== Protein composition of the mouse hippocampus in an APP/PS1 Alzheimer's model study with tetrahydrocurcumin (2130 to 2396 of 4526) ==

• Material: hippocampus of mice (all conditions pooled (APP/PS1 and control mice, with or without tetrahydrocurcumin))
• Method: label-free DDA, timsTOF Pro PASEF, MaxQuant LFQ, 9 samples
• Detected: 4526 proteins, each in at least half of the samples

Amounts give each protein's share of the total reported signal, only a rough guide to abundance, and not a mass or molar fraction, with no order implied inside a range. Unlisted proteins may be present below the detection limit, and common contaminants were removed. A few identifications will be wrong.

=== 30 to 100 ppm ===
{"gene name": "Abhd16a", "protein name": "Phosphatidylserine lipase ABHD16A"}
{"gene name": "Abl2", "protein name": "Tyrosine-protein kinase ABL2"}
{"gene name": "Acsf3", "protein name": "Malonate--CoA ligase ACSF3, mitochondrial"}
{"gene name": "Adcy2", "protein name": "Adenylate cyclase type 2"}
{"gene name": "Adgrb2", "protein name": "Adhesion G protein-coupled receptor B2"}
{"gene name": "Adissp", "protein name": "Adipose-secreted signaling protein"}
{"gene name": "Adss1", "protein name": "Adenylosuccinate synthetase isozyme 1"}
{"gene name": "Ak2", "protein name": "Adenylate kinase 2, mitochondrial"}
{"gene name": "Akap10", "protein name": "A-kinase anchor protein 10, mitochondrial"}
{"gene name": "Als2", "protein name": "Alsin"}
{"gene name": "Anln", "protein name": "Anillin"}
{"gene name": "Anpep", "protein name": "Aminopeptidase N"}
{"gene name": "Ap3m1", "protein name": "AP-3 complex subunit mu-1"}
{"gene name": "Apc", "protein name": "Adenomatous polyposis coli protein"}
{"gene name": "Aprt", "protein name": "Adenine phosphoribosyltransferase"}
{"gene name": "Arfgef1", "protein name": "Brefeldin A-inhibited guanine nucleotide-exchange protein 1"}
{"gene name": "Arfip2", "protein name": "Arfaptin-2"}
{"gene name": "Arhgap12", "protein name": "Rho GTPase-activating protein 12"}
{"gene name": "Arhgap21", "protein name": "Rho GTPase-activating protein 21"}
{"gene name": "Arhgef6", "protein name": "Rho guanine nucleotide exchange factor 6"}
{"gene name": "Arih1", "protein name": "E3 ubiquitin-protein ligase ARIH1"}
{"gene name": "Armc10", "protein name": "Armadillo repeat-containing protein 10"}
{"gene name": "Arvcf", "protein name": "Splicing regulator ARVCF"}
{"gene name": "Atg2b", "protein name": "Autophagy-related protein 2 homolog B"}
{"gene name": "Atg7", "protein name": "Ubiquitin-like modifier-activating enzyme ATG7"}
{"gene name": "Atl3", "protein name": "Atlastin-3"}
{"gene name": "Atp6ap1", "protein name": "V-type proton ATPase subunit S1"}
{"gene name": "Atp6v1g1", "protein name": "V-type proton ATPase subunit G 1"}
{"gene name": "Atp9a", "protein name": "Probable phospholipid-transporting ATPase IIA"}
{"gene name": "Avl9", "protein name": "Late secretory pathway protein AVL9 homolog"}
{"gene name": "Bcap31", "protein name": "B-cell receptor-associated protein 31"}
{"gene name": "Bckdha", "protein name": "2-oxoisovalerate dehydrogenase subunit alpha, mitochondrial"}
{"gene name": "Bclaf1", "protein name": "Bcl-2-associated transcription factor 1"}
{"gene name": "Brcc3", "protein name": "Lys-63-specific deubiquitinase BRCC36"}
{"gene name": "Cacna1a", "protein name": "Voltage-dependent P/Q-type calcium channel subunit alpha-1A"}
{"gene name": "Cacna1b", "protein name": "Voltage-dependent N-type calcium channel subunit alpha-1B"}
{"gene name": "Cad", "protein name": "Multifunctional protein CAD"}
{"gene name": "Calcoco1", "protein name": "Calcium-binding and coiled-coil domain-containing protein 1"}
{"gene name": "Caprin1", "protein name": "Caprin-1"}
{"gene name": "Carhsp1", "protein name": "Calcium-regulated heat stable protein 1"}
{"gene name": "Cav1", "protein name": "Caveolin-1"}
{"gene name": "Ccar1", "protein name": "Cell division cycle and apoptosis regulator protein 1"}
{"gene name": "Ccdc47", "protein name": "PAT complex subunit CCDC47"}
{"gene name": "Cdipt", "protein name": "CDP-diacylglycerol--inositol 3-phosphatidyltransferase"}
{"gene name": "Chmp6", "protein name": "Charged multivesicular body protein 6"}
{"gene name": "Clcn6", "protein name": "H(+)/Cl(-) exchange transporter 6"}
{"gene name": "Clmn", "protein name": "Calmin"}
{"gene name": "Clstn1", "protein name": "Calsyntenin-1"}
{"gene name": "Clvs1", "protein name": "Clavesin-1"}
{"gene name": "Coq6", "protein name": "Ubiquinone biosynthesis monooxygenase COQ6, mitochondrial"}
{"gene name": "Coq7", "protein name": "NADPH-dependent 3-demethoxyubiquinone 3-hydroxylase, mitochondrial"}
{"gene name": "Coro2a", "protein name": "Coronin-2A"}
{"gene name": "Cpeb3", "protein name": "Cytoplasmic polyadenylation element-binding protein 3"}
{"gene name": "Cplx1", "protein name": "Complexin-1"}
{"gene name": "Cpne1", "protein name": "Copine-1"}
{"gene name": "Cpped1", "protein name": "Serine/threonine-protein phosphatase CPPED1"}
{"gene name": "Creld1", "protein name": "Protein disulfide isomerase Creld1"}
{"gene name": "Crtac1", "protein name": "Cartilage acidic protein 1"}
{"gene name": "Cryzl2", "protein name": "Quinone oxidoreductase-like protein 2"}
{"gene name": "Csnk1d", "protein name": "Casein kinase I isoform delta"}
{"gene name": "Csnk1g3", "protein name": "Casein kinase I isoform gamma-3"}
{"gene name": "Dap3", "protein name": "Small ribosomal subunit protein mS29"}
{"gene name": "Dcun1d1", "protein name": "DCN1-like protein 1"}
{"gene name": "Dguok", "protein name": "Deoxyguanosine kinase, mitochondrial"}
{"gene name": "Dhx30", "protein name": "ATP-dependent RNA helicase DHX30"}
{"gene name": "Diaph2", "protein name": "Protein diaphanous homolog 2"}
{"gene name": "Dmxl1", "protein name": "DmX-like protein 1"}
{"gene name": "Dnajb11", "protein name": "DnaJ homolog subfamily B member 11"}
{"gene name": "Dnajc7", "protein name": "DnaJ homolog subfamily C member 7"}
{"gene name": "Dynlt3", "protein name": "Dynein light chain Tctex-type 3"}
{"gene name": "Ehbp1", "protein name": "EH domain-binding protein 1"}
{"gene name": "Emc2", "protein name": "ER membrane protein complex subunit 2"}
{"gene name": "Entpd2", "protein name": "Ectonucleoside triphosphate diphosphohydrolase 2"}
{"gene name": "Ero1a", "protein name": "ERO1-like protein alpha"}
{"gene name": "Esyt1", "protein name": "Extended synaptotagmin-1"}
{"gene name": "F3", "protein name": "Tissue factor"}
{"gene name": "Faim2", "protein name": "Protein lifeguard 2"}
{"gene name": "Fam114a2", "protein name": "Protein FAM114A2"}
{"gene name": "Fam169a", "protein name": "Soluble lamin-associated protein of 75 kDa"}
{"gene name": "Fbll1", "protein name": "RNA 2'-O-methyltransferase FBLL1"}
{"gene name": "Fgf12", "protein name": "Fibroblast growth factor 12"}
{"gene name": "Fhl2", "protein name": "Four and a half LIM domains protein 2"}
{"gene name": "Fkbp2", "protein name": "Peptidyl-prolyl cis-trans isomerase FKBP2"}
{"gene name": "Flnb", "protein name": "Filamin-B"}
{"gene name": "Fmr1", "protein name": "Fragile X messenger ribonucleoprotein 1"}
{"gene name": "Fus", "protein name": "RNA-binding protein FUS"}
{"gene name": "Fxyd6", "protein name": "FXYD domain-containing ion transport regulator 6"}
{"gene name": "Gabrb2", "protein name": "Gamma-aminobutyric acid receptor subunit beta-2"}
{"gene name": "Gamt", "protein name": "Guanidinoacetate N-methyltransferase"}
{"gene name": "Gbe1", "protein name": "1,4-alpha-glucan-branching enzyme"}
{"gene name": "Gid8", "protein name": "Glucose-induced degradation protein 8 homolog"}
{"gene name": "Gipc1", "protein name": "PDZ domain-containing protein GIPC1"}
{"gene name": "Gmppa", "protein name": "Mannose-1-phosphate guanylyltransferase regulatory subunit alpha"}
{"gene name": "Gnb4", "protein name": "Guanine nucleotide-binding protein subunit beta-4"}
{"gene name": "Golga3", "protein name": "Golgin subfamily A member 3"}
{"gene name": "Gpr37l1", "protein name": "G-protein coupled receptor 37-like 1"}
{"gene name": "Gprc5b", "protein name": "G-protein coupled receptor family C group 5 member B"}
{"gene name": "Gpsm1", "protein name": "G-protein-signaling modulator 1"}
{"gene name": "Gpx1", "protein name": "Glutathione peroxidase 1"}
{"gene name": "Grpel1", "protein name": "GrpE protein homolog 1, mitochondrial"}
{"gene name": "Gys1", "protein name": "Glycogen [starch] synthase, muscle"}
{"gene name": "Habp4", "protein name": "Intracellular hyaluronan-binding protein 4"}
{"gene name": "Haghl", "protein name": "Hydroxyacylglutathione hydrolase-like protein"}
{"gene name": "Hapln2", "protein name": "Hyaluronan and proteoglycan link protein 2"}
{"gene name": "Hcfc1", "protein name": "Host cell factor 1"}
{"gene name": "Hdac2", "protein name": "Histone deacetylase 2"}
{"gene name": "Hdac6", "protein name": "Protein deacetylase HDAC6"}
{"gene name": "Hectd1", "protein name": "E3 ubiquitin-protein ligase HECTD1"}
{"gene name": "Herc4", "protein name": "Probable E3 ubiquitin-protein ligase HERC4"}
{"gene name": "Hmgcs1", "protein name": "Hydroxymethylglutaryl-CoA synthase, cytoplasmic"}
{"gene name": "Hnrnpul1", "protein name": "Heterogeneous nuclear ribonucleoprotein U-like protein 1"}
{"gene name": "Idi1", "protein name": "Isopentenyl-diphosphate Delta-isomerase 1"}
{"gene name": "Itm2b", "protein name": "Integral membrane protein 2B"}
{"gene name": "Itsn2", "protein name": "Intersectin-2"}
{"gene name": "Kcnd3", "protein name": "A-type voltage-gated potassium channel KCND3"}
{"gene name": "Kcnip2", "protein name": "A-type potassium channel modulatory protein KCNIP2"}
{"gene name": "Kif1b", "protein name": "Kinesin-like protein KIF1B"}
{"gene name": "Klhl22", "protein name": "Kelch-like protein 22"}
{"gene name": "L2hgdh", "protein name": "L-2-hydroxyglutarate dehydrogenase, mitochondrial"}
{"gene name": "Lama5", "protein name": "Laminin subunit alpha-5"}
{"gene name": "Lnpep", "protein name": "Leucyl-cystinyl aminopeptidase"}
{"gene name": "Lrrc4b", "protein name": "Leucine-rich repeat-containing protein 4B"}
{"gene name": "Lrrc59", "protein name": "Leucine-rich repeat-containing protein 59"}
{"gene name": "Lrrc8b", "protein name": "Volume-regulated anion channel subunit LRRC8B"}
{"gene name": "Macroh2a2", "protein name": "Core histone macro-H2A.2"}
{"gene name": "Mcee", "protein name": "Methylmalonyl-CoA epimerase, mitochondrial"}
{"gene name": "Mcts1/Mcts2", "protein name": "Malignant T-cell-amplified sequence 1"}
{"gene name": "Mdp1", "protein name": "Magnesium-dependent phosphatase 1"}
{"gene name": "Memo1", "protein name": "Protein MEMO1"}
{"gene name": "Mesd", "protein name": "LRP chaperone MESD"}
{"gene name": "Mon2", "protein name": "Protein MON2 homolog"}
{"gene name": "Mrpl10", "protein name": "Large ribosomal subunit protein uL10m"}
{"gene name": "Mrps27", "protein name": "Small ribosomal subunit protein mS27"}
{"gene name": "Mrrf", "protein name": "Ribosome-recycling factor, mitochondrial"}
{"gene name": "Msra", "protein name": "Mitochondrial peptide methionine sulfoxide reductase"}
{"gene name": "Mtdh", "protein name": "Protein LYRIC"}
{"gene name": "Mtmr12", "protein name": "Myotubularin-related protein 12"}
{"gene name": "Mvp", "protein name": "Major vault protein"}
{"gene name": "Myg1", "protein name": "MYG1 exonuclease"}
{"gene name": "Myo9a", "protein name": "Unconventional myosin-IXa"}
{"gene name": "Nans", "protein name": "N-acetylneuraminate-9-phosphate synthase"}
{"gene name": "Nav1", "protein name": "Neuron navigator 1"}
{"gene name": "Ndufaf3", "protein name": "NADH dehydrogenase [ubiquinone] 1 alpha subcomplex assembly factor 3"}
{"gene name": "Nedd8", "protein name": "Ubiquitin-like protein NEDD8"}
{"gene name": "Nell2", "protein name": "Protein kinase C-binding protein NELL2"}
{"gene name": "Nid1", "protein name": "Nidogen-1"}
{"gene name": "Nmral1", "protein name": "NmrA-like family domain-containing protein 1"}
{"gene name": "Nsmf", "protein name": "NMDA receptor synaptonuclear signaling and neuronal migration factor"}
{"gene name": "Ntrk3", "protein name": "NT-3 growth factor receptor"}
{"gene name": "Numa1", "protein name": "Nuclear mitotic apparatus protein 1"}
{"gene name": "Nup155", "protein name": "Nuclear pore complex protein Nup155"}
{"gene name": "Oplah", "protein name": "5-oxoprolinase"}
{"gene name": "Osbpl6", "protein name": "Oxysterol-binding protein-related protein 6"}
{"gene name": "Pafah1b3", "protein name": "Platelet-activating factor acetylhydrolase IB subunit alpha1"}
{"gene name": "Pank4", "protein name": "4'-phosphopantetheine phosphatase"}
{"gene name": "Pcyox1l", "protein name": "Prenylcysteine oxidase 1-like"}
{"gene name": "Pdk1", "protein name": "[Pyruvate dehydrogenase (acetyl-transferring)] kinase isozyme 1, mitochondrial"}
{"gene name": "Pdlim5", "protein name": "PDZ and LIM domain protein 5"}
{"gene name": "Pdxdc1", "protein name": "Pyridoxal-dependent decarboxylase domain-containing protein 1"}
{"gene name": "Pgm3", "protein name": "Phosphoacetylglucosamine mutase"}
{"gene name": "Pgrmc2", "protein name": "Membrane-associated progesterone receptor component 2"}
{"gene name": "Phaf1", "protein name": "Phagosome assembly factor 1"}
{"gene name": "Pik3c3", "protein name": "Phosphatidylinositol 3-kinase catalytic subunit type 3"}
{"gene name": "Pitpnc1", "protein name": "Cytoplasmic phosphatidylinositol transfer protein 1"}
{"gene name": "Plcb3", "protein name": "1-phosphatidylinositol 4,5-bisphosphate phosphodiesterase beta-3"}
{"gene name": "Plcd1", "protein name": "1-phosphatidylinositol 4,5-bisphosphate phosphodiesterase delta-1"}
{"gene name": "Pmpcb", "protein name": "Mitochondrial-processing peptidase subunit beta"}
{"gene name": "Prkra", "protein name": "Interferon-inducible double-stranded RNA-dependent protein kinase activator A"}
{"gene name": "Prpsap1", "protein name": "Phosphoribosyl pyrophosphate synthase-associated protein 1"}
{"gene name": "Psme1", "protein name": "Proteasome activator complex subunit 1"}
{"gene name": "Psme2", "protein name": "Proteasome activator complex subunit 2"}
{"gene name": "Psmf1", "protein name": "Proteasome inhibitor PI31 subunit"}
{"gene name": "Ptgr2", "protein name": "Prostaglandin reductase 2"}
{"gene name": "Rab12", "protein name": "Ras-related protein Rab-12"}
{"gene name": "Rab39b", "protein name": "Ras-related protein Rab-39B"}
{"gene name": "Rab9a", "protein name": "Ras-related protein Rab-9A"}
{"gene name": "Rae1", "protein name": "mRNA export factor"}
{"gene name": "Ranbp2", "protein name": "E3 SUMO-protein ligase RanBP2"}
{"gene name": "Ranbp9", "protein name": "Ran-binding protein 9"}
{"gene name": "Rangap1", "protein name": "Ran GTPase-activating protein 1"}
{"gene name": "Rasgrf2", "protein name": "Ras-specific guanine nucleotide-releasing factor 2"}
{"gene name": "Rbbp4", "protein name": "Histone-binding protein RBBP4"}
{"gene name": "Rbfox3", "protein name": "RNA binding protein fox-1 homolog 3"}
{"gene name": "Rdx", "protein name": "Radixin"}
{"gene name": "Reep2", "protein name": "Receptor expression-enhancing protein 2"}
{"gene name": "Rftn2", "protein name": "Raftlin-2"}
{"gene name": "Rgs6", "protein name": "Regulator of G-protein signaling 6"}
{"gene name": "Ric8a", "protein name": "Chaperone Ric-8A"}
{"gene name": "Rnf14", "protein name": "E3 ubiquitin-protein ligase RNF14"}
{"gene name": "Rnf214", "protein name": "RING finger protein 214"}
{"gene name": "Rnmt", "protein name": "mRNA cap guanine-N(7) methyltransferase"}
{"gene name": "Robo2", "protein name": "Roundabout homolog 2"}
{"gene name": "Rpl12", "protein name": "Large ribosomal subunit protein uL11"}
{"gene name": "Rpl15", "protein name": "Large ribosomal subunit protein eL15"}
{"gene name": "Rpl18a", "protein name": "Large ribosomal subunit protein eL20"}
{"gene name": "Rpl22", "protein name": "Large ribosomal subunit protein eL22"}
{"gene name": "Rpl30", "protein name": "Large ribosomal subunit protein eL30"}
{"gene name": "Rpl32", "protein name": "Large ribosomal subunit protein eL32"}
{"gene name": "Rpl7", "protein name": "Large ribosomal subunit protein uL30"}
{"gene name": "Rps12", "protein name": "Small ribosomal subunit protein eS12"}
{"gene name": "Rps16", "protein name": "Small ribosomal subunit protein uS9"}
{"gene name": "Rps27", "protein name": "Small ribosomal subunit protein eS27"}
{"gene name": "Rps8", "protein name": "Small ribosomal subunit protein eS8"}
{"gene name": "Rtn2", "protein name": "Reticulon-2"}
{"gene name": "Sccpdh", "protein name": "Saccharopine dehydrogenase-like oxidoreductase"}
{"gene name": "Sdr39u1", "protein name": "Epimerase family protein SDR39U1"}
{"gene name": "Sestd1", "protein name": "SEC14 domain and spectrin repeat-containing protein 1"}
{"gene name": "Sf3a1", "protein name": "Splicing factor 3A subunit 1"}
{"gene name": "Sgtb", "protein name": "Small glutamine-rich tetratricopeptide repeat-containing protein beta"}
{"gene name": "Sh2b1", "protein name": "SH2B adapter protein 1"}
{"gene name": "Slc16a1", "protein name": "Monocarboxylate transporter 1"}
{"gene name": "Slc17a6", "protein name": "Vesicular glutamate transporter 2"}
{"gene name": "Slc25a1", "protein name": "Tricarboxylate transport protein, mitochondrial"}
{"gene name": "Slc39a10", "protein name": "Zinc transporter ZIP10"}
{"gene name": "Slc39a12", "protein name": "Zinc transporter ZIP12"}
{"gene name": "Slc44a1", "protein name": "Choline transporter-like protein 1"}
{"gene name": "Slc4a3", "protein name": "Anion exchange protein 3"}
{"gene name": "Slc4a8", "protein name": "Electroneutral sodium bicarbonate exchanger 1"}
{"gene name": "Slc7a5", "protein name": "Large neutral amino acids transporter small subunit 1"}
{"gene name": "Slirp", "protein name": "SRA stem-loop-interacting RNA-binding protein, mitochondrial"}
{"gene name": "Smc3", "protein name": "Structural maintenance of chromosomes protein 3"}
{"gene name": "Smu1", "protein name": "WD40 repeat-containing protein SMU1"}
{"gene name": "Snrpb/Snrpn", "protein name": "Small nuclear ribonucleoprotein-associated protein B"}
{"gene name": "Snrpd3", "protein name": "Small nuclear ribonucleoprotein Sm D3"}
{"gene name": "Srsf7", "protein name": "Serine/arginine-rich splicing factor 7"}
{"gene name": "Ssbp1", "protein name": "Single-stranded DNA-binding protein, mitochondrial"}
{"gene name": "Stat3", "protein name": "Signal transducer and activator of transcription 3"}
{"gene name": "Stim1", "protein name": "Stromal interaction molecule 1"}
{"gene name": "Stk11", "protein name": "Serine/threonine-protein kinase STK11"}
{"gene name": "Stk39", "protein name": "STE20/SPS1-related proline-alanine-rich protein kinase"}
{"gene name": "Strada", "protein name": "STE20-related kinase adapter protein alpha"}
{"gene name": "Stx16", "protein name": "Syntaxin-16"}
{"gene name": "Stxbp3", "protein name": "Syntaxin-binding protein 3"}
{"gene name": "Tagln", "protein name": "Transgelin"}
{"gene name": "Tbc1d13", "protein name": "TBC1 domain family member 13"}
{"gene name": "Tbca", "protein name": "Tubulin-specific chaperone A"}
{"gene name": "Tbcc", "protein name": "Tubulin-specific chaperone C"}
{"gene name": "Tbrg4", "protein name": "FAST kinase domain-containing protein 4"}
{"gene name": "Tenm1", "protein name": "Teneurin-1"}
{"gene name": "Tenm2", "protein name": "Teneurin-2"}
{"gene name": "Tial1", "protein name": "Nucleolysin TIAR"}
{"gene name": "Tkfc", "protein name": "Triokinase/FMN cyclase"}
{"gene name": "Tmed2", "protein name": "Transmembrane emp24 domain-containing protein 2"}
{"gene name": "Tmed9", "protein name": "Transmembrane emp24 domain-containing protein 9"}
{"gene name": "Tns3", "protein name": "Tensin-3"}
{"gene name": "Tpp1", "protein name": "Tripeptidyl-peptidase 1"}
{"gene name": "Tra2b", "protein name": "Transformer-2 protein homolog beta"}
{"gene name": "Trappc11", "protein name": "Trafficking protein particle complex subunit 11"}
{"gene name": "Trappc4", "protein name": "Trafficking protein particle complex subunit 4"}
{"gene name": "Tsc1", "protein name": "Hamartin"}
{"gene name": "Tsc2", "protein name": "Tuberin"}
{"gene name": "Tubg1", "protein name": "Tubulin gamma-1 chain"}
{"gene name": "Tubgcp2", "protein name": "Gamma-tubulin complex component 2"}
{"gene name": "Txndc17", "protein name": "Thioredoxin domain-containing protein 17"}
{"gene name": "Uba6", "protein name": "Ubiquitin-like modifier-activating enzyme 6"}
{"gene name": "Ubap2l", "protein name": "Ubiquitin-associated protein 2-like"}
{"gene name": "Uros", "protein name": "Uroporphyrinogen-III synthase"}
{"gene name": "Vac14", "protein name": "Protein VAC14 homolog"}
{"gene name": "Vps26c", "protein name": "Vacuolar protein sorting-associated protein 26C"}
{"gene name": "Vps33a", "protein name": "Vacuolar protein sorting-associated protein 33A"}
{"gene name": "Vps41", "protein name": "Vacuolar protein sorting-associated protein 41 homolog"}
{"gene name": "Wasf3", "protein name": "Actin-binding protein WASF3"}
{"gene name": "Washc1", "protein name": "WASH complex subunit 1"}
{"gene name": "Washc2", "protein name": "WASH complex subunit 2"}
{"gene name": "Wipi2", "protein name": "WD repeat domain phosphoinositide-interacting protein 2"}
{"gene name": "Yars2", "protein name": "Tyrosine--tRNA ligase, mitochondrial"}
{"gene name": "Znf326", "protein name": "DBIRD complex subunit ZNF326"}